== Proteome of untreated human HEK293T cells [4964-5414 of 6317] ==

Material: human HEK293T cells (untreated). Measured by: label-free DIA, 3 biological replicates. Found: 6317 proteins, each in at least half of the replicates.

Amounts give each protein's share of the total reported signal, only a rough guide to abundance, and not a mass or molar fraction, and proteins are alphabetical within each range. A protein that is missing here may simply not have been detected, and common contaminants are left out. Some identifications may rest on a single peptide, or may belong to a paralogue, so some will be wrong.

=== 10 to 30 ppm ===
* ABTB3
* ACAP2
* ACBD3
* ACSS2
* ADAM17
* ADAM9
* ADGRE5
* ADGRL2
* AFG2A
* AGRN
* AKIRIN2
* AMZ2
* ANAPC4
* ANKLE2
* ANKRD28
* ANKRD54
* AOC1
* ARFGEF2
* ARHGEF11
* ARHGEF17
* ARMCX2
* ARSA
* ASDURF
* ASF1A
* ATG101
* ATG5
* ATL3
* ATP6V1B1
* ATP7A
* ATP7B
* ATRIP
* B4GALT1
* B4GALT4
* BAG5
* BCAS3
* BCL7A
* BORCS5
* BORCS7
* BPHL
* BRAP
* BRD7
* C19orf25
* C1orf174
* C6orf120
* C6orf47
* CAB39
* CACTIN
* CALCOCO2
* CAMK1
* CAMKK2
* CARD19
* CBR4
* CC2D1B
* CCDC127
* CD109
* CD99
* CDC16
* CDC42EP1
* CDC42EP2
* CDC42EP4
* CDCA2
* CDK13
* CDK5RAP2
* CENPK
* CENPP
* CEP131
* CEP41
* CEP44
* CEP72
* CHCHD4
* CHCHD5
* CHEK1
* CHMP7
* CHPF2
* CHST12
* CHTF18
* CLEC16A
* CLYBL
* CMTM6
* CNNM3
* CNPY3
* COG3
* COG5
* COL4A2
* COMMD10
* CORO1A
* COX11
* CPS1
* CSTB
* CTIF
* CWC22
* CWF19L2
* CYTH2
* DAB2IP
* DAG1
* DCAF16
* DDX55
* DDX59
* DERL2
* DHRS1
* DHX34
* DIAPH2
* DIPK1B
* DMWD
* DMXL2
* DNAJC30
* DNAJC8
* DNLZ
* DYNLT1
* E2F4
* ECE1
* ECT2
* EGLN1
* EHBP1
* ELF1
* ELP6
* EPB41L5
* EPHB4
* EPM2AIP1
* EPS15
* ERICH1
* ESPL1
* FAM118A
* FAM20B
* FAM83H
* FAM8A1
* FBXL18
* FCHO2
* FERRY3
* FKBP7
* FNBP1L
* FNBP4
* FNDC3A
* FNDC3B
* FOCAD
* FOXC1
* FOXO1
* FUCA1
* FUOM
* FYCO1
* G6PC3
* GAL
* GALK2
* GCLC
* GFPT2
* GLMP
* GMEB2
* GMPR
* GNAQ
* GNG12
* GOLGA4
* GPBP1
* GPN3
* GPR89A/GPR89B
* GPRASP2
* GSK3B
* GSN
* GTF2A1
* GTF2A2
* GTF2H1
* GUF1
* HAUS4
* HAUS7
* HDAC6
* HDAC8
* HDDC2
* HEATR5B
* HEBP2
* HES1
* HMGCL
* HMGXB4
* HMMR
* HOOK3
* HSBP1
* HSD17B11
* HSF1
* HTT
* ICE1
* ICOSLG
* IFRD1
* IFT56
* IFT81
* INO80B
* INO80C
* INTS10
* INTS4
* IQCB1
* IQGAP2
* IQSEC1
* ITGAV
* ITPRID2
* JPH1
* JUNB
* JUND
* KCMF1
* KDM1B
* KDM2B
* KDM6A
* KIAA2013
* KIF13A
* KIF15
* KIF18B
* KIF23
* KIF3A
* KLHL21
* KLHL42
* KMT2D
* KNOP1
* LAGE3
* LCMT2
* LENG8
* LENG9
* LETMD1
* LGMN
* LIMD1
* LIMD2
* LMCD1
* LRCH1
* LRP1
* MAD2L2
* MAP4K5
* MAP7
* MASTL
* MB21D2
* MBTPS1
* MCCC1
* MED12
* MED14
* MED19
* MED25
* MED29
* MED9
* MELK
* METTL14
* METTL2A
* MFSD10
* MFSD3
* MGAT1
* MGAT5
* Mgu
* MICAL2
* MICOS10
* MID1/MID2
* MIS12
* MRC2
* MRTFB
* MTX3
* MYO5A
* NAA80
* NACC2
* NANP
* NCBP2AS2
* NDUFA11
* NDUFAF1
* NEDD4
* NEK7
* NFKBIL1
* NFRKB
* NFYA
* NFYB
* NGLY1
* NIPAL1
* NQO2
* NRP1
* NSMCE4A
* NSUN3
* NTHL1
* NUDT10
* OARD1
* OBSL1
* OCRL
* ORMDL2
* OSTF1
* OXSR1
* PAN3
* PANK1
* PANK3
* PARP4
* PCID2
* PCYT1B
* PDE4DIP
* PDE6D
* PDPK1
* PDS5B
* PGGHG
* PGS1
* PHKA2
* PIGG
* PIH1D1
* PIMREG
* PINX1
* PIP4K2B
* PJA2
* PKMYT1
* PLD1
* PNPLA2
* PNPLA4
* PNPLA6
* POGLUT2
* POLR2M
* PPCS
* PPM1D
* PPP1R13L
* PPP1R3D
* PPP4R3B
* PRDM2
* PRORP
* PTAR1
* PTPRJ
* PTRH1
* PUM2
* PXDC1
* PXMP2
* RAB11FIP5
* RAB34
* RAB35
* RAB3IP
* RABGGTB
* RAD54L2
* RAF1
* RANBP6
* RAPGEF1
* RBM41
* RBM43
* RBPMS
* RC3H2
* RFTN1
* RFX1
* RHOBTB3
* RIMS4
* RINT1
* RIOK3
* RNF138
* RNF169
* RPAP1
* RPAP2
* RPL36AL
* SAMD4A
* SBF2
* SC5D
* SCD5
* SCFD2
* SCRN3
* SEPTIN3
* SESTD1
* SFN
* SH3KBP1
* SIRT1
* SIRT3
* SLC12A7
* SLC19A1
* SLC25A14
* SLC30A7
* SLC35F6
* SLC38A9
* SLC5A6
* SLC6A15
* SLIT2
* SMC6
* SMPDL3B
* SNIP1
* SNX29
* SNX7
* SP110
* SS18L2
* SSX2IP
* STAT6
* STX18
* STXBP2
* STXBP4
* SUGP1
* SUPT20H
* SUPT3H
* SURF1
* TADA3
* TAF10
* TAF5
* TAF8
* TAOK2
* TAP1
* TARS3
* TBC1D10B
* TBC1D7
* TCEAL1
* TDP2
* TDRD3
* TDRKH
* TERF2
* TERF2IP
* TFB1M
* THADA
* THEM4
* THTPA
* TIMM29
* TIMP1
* TJAP1
* TLE5
* TLK2
* TMEM102
* TMUB1
* TNS3
* TRAF6
* TRAPPC6A
* TRAPPC8
* TRIM3
* TRIM59
* TRIP11
* TSC22D2
* TSC22D4
* TUBGCP4
* TUT1
* TUT4
* TWSG1
* UBE2F
* UBLCP1
* UNC13B
* UPRT
* USP16
* USP36
* UTP11
* VARS2
* VASN
* VPS13A
* VPS28
* VPS33A
* VPS37A
* VTI1A
* WASHC2C
* WBP4
* WDR37
* WDR76
* WDR89
* WHR1
* YIPF5
* ZC3H18
* ZC3H7B
* ZC3HC1
* ZFAND5
* ZFP36L2
* ZKSCAN1
* ZNF133
* ZNF277
* ZNF318
* ZNF320/ZNF845
* ZNF362
* ZNF483
* ZNF512B
* ZNF652
* ZNF746
* ZNF787
* ZNHIT3